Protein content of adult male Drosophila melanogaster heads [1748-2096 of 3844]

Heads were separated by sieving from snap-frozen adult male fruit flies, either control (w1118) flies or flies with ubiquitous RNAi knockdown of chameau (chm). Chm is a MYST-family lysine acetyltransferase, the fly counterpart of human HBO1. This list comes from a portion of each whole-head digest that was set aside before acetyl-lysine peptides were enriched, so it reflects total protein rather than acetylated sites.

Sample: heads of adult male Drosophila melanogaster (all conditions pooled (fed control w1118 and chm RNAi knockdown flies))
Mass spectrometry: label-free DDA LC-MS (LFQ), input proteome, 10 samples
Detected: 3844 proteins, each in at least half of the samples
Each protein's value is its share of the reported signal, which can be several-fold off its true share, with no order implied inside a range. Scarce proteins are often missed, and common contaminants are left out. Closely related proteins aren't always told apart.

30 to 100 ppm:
Gene	Description
13506	FI23916p1
Abcd1	ATP-binding cassette sub-family D member 1
Abi	Abelson interacting protein, isoform C
Ac3	Adenylate cyclase type 3
Acn	Acinus, isoform A
Acsx3	Acyl-CoA synthetase X3
Adgf-D	Adenosine deaminase-related growth factor D
AGO2	Protein argonaute-2
AIMP1	AaRS-interacting multifunctional protein 1
alrm	Astrocytic leucine-rich repeat molecule
anon-WO0172774.24	UBX domain-containing protein 4
Anp32a	Acidic leucine-rich nuclear phosphoprotein 32 family member A
Apoltp	Apolipoprotein lipid transfer particle
ArgRS	Probable arginine--tRNA ligase, cytoplasmic
Arpc2	Actin-related protein 2/3 complex subunit 2
AstC	Allatostatin C, isoform B
ATP6AP2	ATPase H(+)-transporting accessory protein 2
ATPW	Uncharacterized protein, isoform B
Atx2	Ataxin-2 homolog
babos	Babos, isoform A
BcDNA:LD22339	5'-deoxynucleotidase HDDC2
BcDNA:RE26528	RE26528p
BcDNA:SD01241	FI14214p
BEST:LD29996	GH21273p
betaggt-II	Geranylgeranyl transferase type-2 subunit beta
BG:DS09217.4	Leucine carboxyl methyltransferase 1
bgm	Very long-chain-fatty-acid--CoA ligase bubblegum
Bhmt	Betaine-homocysteine S-methyltransferase
bol	Protein boule
brm	ATP-dependent helicase brm
Brr2	U5 small nuclear ribonucleoprotein 200 kDa helicase
BVRA	Trans-1,2-dihydrobenzene-1,2-diol dehydrogenase
by	Blistery, isoform A
Calx	Sodium/calcium exchanger Calx
Ccdc56	Cytochrome c oxidase assembly factor 3, mitochondrial
Cda5	Chitin deacetylase-like 5, isoform B
CDase	Neutral ceramidase
Cdc37	Hsp90 co-chaperone Cdc37
ced-6	PTB domain-containing adapter protein ced-6
CG12375	Beta-lactamase-like protein 2 homolog
CG12816	TBC1 domain family member 30
CG13256	GH12701p
cg16820	GH15921p
cg17026	Inositol-1-monophosphatase
CG30022;CG30023	Persulfide dioxygenase ETHE1, mitochondrial
CG31808-RC	GEO02462p1
CG32543	Uncharacterized protein, isoform A
CG5356	U6 snRNA-associated Sm-like protein LSm4
CG5721	Armadillo repeat-containing protein 6 homolog
CG6982	LD08231p2
CG7601	Dehydrogenase/reductase SDR family protein 7-like
CG7639	SAM50-like protein CG7639
CG8163	Uncharacterized protein, isoform L
CG8399	Putative ferric-chelate reductase 1 homolog
CG8475	Probable phosphorylase b kinase regulatory subunit beta
CG8858	Proteasome-associated protein ECM29 homolog
CG8891	Inosine triphosphate pyrophosphatase
CG9600	FI20154p1
CG9705	Cold shock domain-containing protein CG9705
CG9798	Elongation of very long chain fatty acids protein
Ciao1	Probable cytosolic iron-sulfur protein assembly protein Ciao1
CIAPIN1	Anamorsin homolog
Ciz1	Ciz1 zinc finger protein, isoform A
CkIalpha	Casein kinase I isoform alpha
Con	Connectin
Coq8	Coenzyme Q8
cpb	F-actin-capping protein subunit beta
Cpr47Ee	Cuticular protein 47Ee
Cpr49Ac	Cuticular protein 49Ac, isoform F
Cpr49Ah	Cuticular protein 49Ah
crb	Protein crumbs
CSN4	COP9 signalosome complex subunit 4
CSN5	COP9 signalosome complex subunit 5
CSN7	COP9 signalosome complex subunit 7
CT19169	GH09241p
CycY	Cyclin Y, isoform A
Cyp12b2	Probable cytochrome P450 12b2, mitochondrial
Cyp12e1	Probable cytochrome P450 12e1, mitochondrial
Cyp4d21	Probable cytochrome P450 4d21
cyri	GH09096p
CysRS	Cysteine--tRNA ligase, cytoplasmic
DAAM	Dishevelled associated activator of morphogenesis, isoform A
Daao1	RE49860p
Dera	Deoxyribose-phosphate aldolase, isoform A
Dg	Dystroglycan type I
Dmel\CG10103	IST1 homolog
Dmel\CG10413	Solute carrier family 12 member 9
Dmel\CG11073	Flapper, isoform A
Dmel\CG11200	Carbonyl reductase, isoform A
Dmel\CG11400	GH01142p
Dmel\CG11444	GM14292p
Dmel\CG11550	CRAL-TRIO domain-containing protein
Dmel\CG11857	Protein RER1
Dmel\CG12237	LP01149p
Dmel\CG12355	Uncharacterized protein, isoform B
Dmel\CG12519	GEO09638p1
Dmel\CG12896	1-Cys peroxiredoxin
Dmel\CG12926	FI02944p
Dmel\CG1309	GH07444p
Dmel\CG13833	Short-chain dehydrogenase/reductase 3
Dmel\CG1416	LD43819p
Dmel\CG14277	Uncharacterized protein, isoform A
Dmel\CG14591	RH09039p
Dmel\CG14715	Peptidylprolyl isomerase
Dmel\CG14933	GH09228p1
Dmel\CG15211	RE01453p
Dmel\CG1532	Uncharacterized protein, isoform A
Dmel\CG1537	GH02938p
Dmel\CG15717	CG15717-PA
Dmel\CG15772	GH18971p
Dmel\CG1607	GH11014p
Dmel\CG16986	GEO12033p1
Dmel\CG17493	Uncharacterized protein, isoform B
Dmel\CG17549	Uncharacterized protein, isoform B
Dmel\CG17691	2-oxoisovalerate dehydrogenase subunit beta, mitochondrial
Dmel\CG18547	IP11040p
Dmel\CG1983	Pyridoxal phosphate homeostasis protein
Dmel\CG30069	SAXO downstream of blistered
Dmel\CG31205	FI17609p1
Dmel\CG31705	BcDNA.GH07269
Dmel\CG3270	FAD-dependent oxidoreductase domain-containing protein 1
Dmel\CG34120	Lipid droplet defective, isoform D
Dmel\CG3420	RE40412p
Dmel\CG3534	Xylulose kinase
Dmel\CG3638	Protein tweety homolog
Dmel\CG3860	Oxysterol-binding protein
Dmel\CG4133	RE51073p
Dmel\CG43066	Transporter
Dmel\CG43093	Uncharacterized protein
Dmel\CG4752	FI03324p
Dmel\CG4829	Uncharacterized protein, isoform D
Dmel\CG4849	116 kDa U5 small nuclear ribonucleoprotein component
Dmel\CG4872	Ketimine reductase mu-crystallin
Dmel\CG5149	MTOR-associated protein MEAK7
Dmel\CG5162	FI01450p
Dmel\CG5323	GEO08987p1
Dmel\CG5554	Thioredoxin-related transmembrane protein 1
Dmel\CG5567	FI11325p
Dmel\CG5599	Dihydrolipoamide acetyltransferase component of pyruvate dehydrogenase complex
Dmel\CG5758	FI05614p
Dmel\CG6398	LD36024p
Dmel\CG6465	N-acyl-aliphatic-L-amino acid amidohydrolase
Dmel\CG6707	Phosphatidylinositol-4,5-bisphosphate 4-phosphatase
Dmel\CG6891	Coactosin-like protein
Dmel\CG6984	Enoyl-CoA hydratase domain-containing protein 3, mitochondrial
Dmel\CG7382	Mitochondrial import inner membrane translocase subunit Tim21
Dmel\CG8132	omega-amidase
Dmel\CG8500	FI18258p1
Dmel\CG8586	Phenoloxidase-activating factor 2
Dmel\CG8665	10-formyltetrahydrofolate dehydrogenase
Dmel\CG8839	LD05247p
Dmel\CG9372	Phenoloxidase-activating factor 2
Dmel\CG9451	GH28721p
Dmel\CG9752	Queuosine salvage protein
DmRH27	ATP-dependent RNA helicase DDX42
DmRH5	RNA helicase
dnc	3',5'-cyclic-AMP phosphodiesterase
Dph5	diphthine methyl ester synthase
Dph6	Diphthine--ammonia ligase
Dref	DNA replication-related element factor, isoform A
Dsk	Drosulfakinins
e(r)	Protein enhancer of rudimentary
eca	Transmembrane emp24 domain-containing protein eca
Ect3	Beta-galactosidase
EG:140G11.5	EG:140G11.5 protein
eIF1A	Eukaryotic translation initiation factor 1A, isoform A
eIF2beta	Eukaryotic translation initiation factor 2 subunit 2
eIF3f1	Eukaryotic translation initiation factor 3 subunit F-1
Eip63E	Ecdysone-induced protein 63E, isoform H
emb	Exportin-1
EMC8-9	ER membrane protein complex subunit 8/9 homolog
endos	Endosulfine, isoform A
EP3622	Uncharacterized protein, isoform D
epsilonCOP	Coatomer subunit epsilon
Faa	Fumarylacetoacetase
faf	Probable ubiquitin carboxyl-terminal hydrolase FAF
FBgn 33734	LD23856p
Fib	rRNA 2'-O-methyltransferase fibrillarin
Fire-like	ascorbate ferrireductase (transmembrane)
Fkbp14	Peptidylprolyl isomerase
fne	Found in neurons, isoform D
Fs(2)Ket	Importin subunit beta
Galphai	G protein alpha i subunit
Gk2	glycerol kinase
GlnRS	Probable glutamine--tRNA ligase
GluClalpha	Glutamate-gated chloride channel
GlyT	Transporter
Gnpnat	Probable glucosamine 6-phosphate N-acetyltransferase
Golgin245	Golgin-245
Gos28	Golgi SNAP receptor complex member 1
grass	Serine protease grass
GstE11	Glutathione S transferase E11, isoform A
GstE13	Glutathione S transferase E13, isoform A
GstE4	Glutathione S transferase E4
GstT1	Glutathione S transferase T1
Gycalpha99B	Head-specific guanylate cyclase
Hacd2	Very-long-chain (3R)-3-hydroxyacyl-CoA dehydratase
Hacl	2-hydroxyacyl-CoA lyase
HDAC1	Histone deacetylase HDAC1
hfp	Poly(U)-binding-splicing factor hfp
HisT	Choline/ethanolamine transporter FLVCR1
Hmgs	3-hydroxy-3-methylglutaryl coenzyme A synthase
Hsp67Bc	Heat shock protein 67B3
Hug	Protein hugin
if	Integrin alpha-PS2
Ilk	Integrin linked kinase, isoform A
IscU	Iron-sulfur cluster assembly enzyme IscU
Iswi	Chromatin-remodeling complex ATPase chain Iswi
ITP	Ion transport peptide, isoform E
Klp61F	Kinesin-like protein Klp61F
krz	Kurtz arrestin
l(2)gl	Lethal(2) giant larvae protein
La	La protein homolog
LeuRS	Leucyl-tRNA synthetase, isoform A
lola	Longitudinals lacking protein, isoforms F/I/K/T
lolal	Longitudinals lacking protein-like
LysRS	Lysine--tRNA ligase
mago	Protein mago nashi
MagR	Iron-sulfur cluster assembly 1 homolog, mitochondrial
Map205	205 kDa microtubule-associated protein
MAPk-Ak2	MAP kinase-activated protein kinase 2
mbf1	Multiprotein bridging factor 1, isoform E
MESK2	Misexpression suppressor of KSR 2, isoform B
mgr	Prefoldin subunit 3
Mppe	LD21768p
mRpS30	GH05406p
Mtp	Microsomal triacylglycerol transfer protein
Naprt	Nicotinate phosphoribosyltransferase
Naus	CTTNBP2 N-terminal-like protein
Naxe	NAD(P)H-hydrate epimerase
NdufAF4	NADH dehydrogenase [ubiquinone] 1 alpha subcomplex assembly factor 4
nebu	HL01062p
NimB2	HL01444p
nito	RNA-binding protein spenito
NLaz	Neural lazarillo, isoform A
Nop60B	H/ACA ribonucleoprotein complex subunit 4
Not1	Not1, isoform E
NPF	Neuropeptide F
Npl4	Nuclear protein localization protein 4 homolog
Nup98-96	Nuclear pore complex protein Nup98-Nup96
O-fut1	GDP-fucose protein O-fucosyltransferase 1
Oat	Ornithine aminotransferase, mitochondrial
Orcokinin	GEO08248p1
Osbp	Oxysterol-binding protein
osy	Oskyddad, isoform A
p24-1	P24-related-1, isoform A
Pak	Serine/threonine-protein kinase Pak
parvin	GH23568p
Patj	Patj homolog
Pbgs	Delta-aminolevulinic acid dehydratase
Pcmt	Protein-L-isoaspartate(D-aspartate) O-methyltransferase
Pdcd4	Programmed cell death protein 4
Pfdn5	Probable prefoldin subunit 5
PGRP-SB1	Peptidoglycan-recognition protein SB1
Phf5a	PHD finger-like domain-containing protein 5A
Phm	Peptidylglycine alpha-hydroxylating monooxygenase
PIG-O	GPI ethanolamine phosphate transferase 3, catalytic subunit
Pisd	Phosphatidylserine decarboxylase proenzyme, mitochondrial
Pld3	GM01519p
pont	RuvB-like helicase 1
Ppcs	Phosphopantothenoylcysteine synthetase, isoform C
prod	Non-histone chromosomal protein Prod
psh	Serine protease persephone
pyd	Polychaetoid, isoform O
Q9VKZ7_DROME	Nicalin
qkr58E-2	Quaking related 58E-2, isoform A
Rab35	LD21953p
RagA-B	GH04846p
Ras64B	Ras-like protein 2
Rbp1	RNA-binding protein 1
Reg-2	Rhythmically expressed gene 2 protein
RhoGDI	Rho GDP-dissociation inhibitor 3
Rme-8	Receptor mediated endocytosis 8, isoform B
Rnp4F	RNA-binding protein 4F
row	Relative of woc, isoform C
RpIIIC160	DNA-directed RNA polymerase subunit
RpL38	Large ribosomal subunit protein eL38
RSG7	LP21163p
RyR	Ryanodine receptor, isoform E
Saf-B	Scaffold attachment factor B, isoform B
SCAR	Wiskott-Aldrich syndrome protein family member
scrib	Protein lap4
Sec16	Secretory 16, isoform H
Sec61beta	Protein transport protein Sec61 subunit beta
Sec63	RE14391p
Sec71	LD29171p
Sf3b1	Splicing factor 3b subunit 1, isoform A
Sf3b3	Splicing factor 3B subunit 3
SH3PX1	Sorting nexin
shg	DE-cadherin
shv	DnaJ homolog shv
Sirt2	NAD-dependent protein deacetylase Sirt2
SkpA	GEO01111p1
Slh	Protein sly1 homolog
SmD3	Small nuclear ribonucleoprotein Sm D3
SmE	Probable small nuclear ribonucleoprotein E
SmF	Small nuclear ribonucleoprotein F
snama	Something that sticks like glue, isoform A
sni	LD36273p
sNPF	Short neuropeptide F
Snx1	FI18122p1
Snx6	Sorting nexin
SP1029	Aminopeptidase
SP1173	FI19426p1
Spn42Da	IP16419p
Spn55B	SD11922p
sqh	Myosin regulatory light chain sqh
Sqor	Sulfide:quinone oxidoreductase, mitochondrial
Src42A	Tyrosine-protein kinase Src42A
SrpRbeta	Signal recognition particle receptor subunit beta
Ssrp	FACT complex subunit Ssrp1
Stam	Jak pathway signal transduction adaptor molecule
ste24a	CAAX prenyl protease
Strn-Mlck	Stretchin-Mlck, isoform S
Surf4	Surfeit locus protein 4 homolog
Swip-1	EF-hand domain-containing protein D2 homolog
TBCB	Tubulin-binding cofactor B
Tbh	Tyramine beta-hydroxylase
Tdc2	MIP05841p
Tim10	Mitochondrial import inner membrane translocase subunit Tim10
Tim23	SD19278p
TM9SF2	Transmembrane 9 superfamily member
Tmem214	AT01533p
Tom5	RH17559p
trsn	Translin
Tsp42Ef	Tetraspanin
tsu	RNA-binding protein 8A
Ttd14	TRPL translocation defect protein 14
tweek	Tweek, isoform I
twin	poly(A)-specific ribonuclease
udt	LD32918p
Ugt36E1	UDP-glucuronosyltransferase
Ugt36F1	UDP-glucuronosyltransferase
unc80	Protein unc-80 homolog
Vamp7	Vesicle-associated membrane protein 7
VGlut2	Sialin
VhaM9.7-a	V-type proton ATPase subunit
vimar	GTPase-GDP dissociation stimulator vimar
vir-1	GH02216p
Vps2	RH72336p
Vps26	Vacuolar protein sorting-associated protein 26
Vps4	vesicle-fusing ATPase
Vps60	Charged multivesicular body protein 5
Wdfy2	LD41958p
yellow-b	Protein yellow
Yod1	Ubiquitin thioesterase Otu1
Zn72D	Zinc-finger protein at 72D, isoform B

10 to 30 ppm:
Symbol	Protein name
Rab8	LD44762p
Sip1	GH04176p